== Gallus gallus GAS41 – YEATS domain-containing protein 4 [Q8UVS4] ==

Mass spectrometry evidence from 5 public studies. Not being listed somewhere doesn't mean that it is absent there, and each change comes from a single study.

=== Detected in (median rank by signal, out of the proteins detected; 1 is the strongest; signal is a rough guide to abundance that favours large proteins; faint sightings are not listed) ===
DT40 cells: no. 2800 of 6100 (1 study)
chondrogenic micromass culture: no. 3000 of 5900 (1 study)
bursa of Fabricius (Gallus gallus with Reticuloendotheliosis virus): no. 3000 of 5600 (1 study)
midbrain: no. 3300 of 5800 (1 study)
brain: no. 4300 of 6300 (1 study)

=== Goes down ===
chondrogenic micromass cultures from chicken embryonic limb bud chondroprogenitor cells; day 15 vs day 1 of chondrogenic culture: 1.5x (n=3)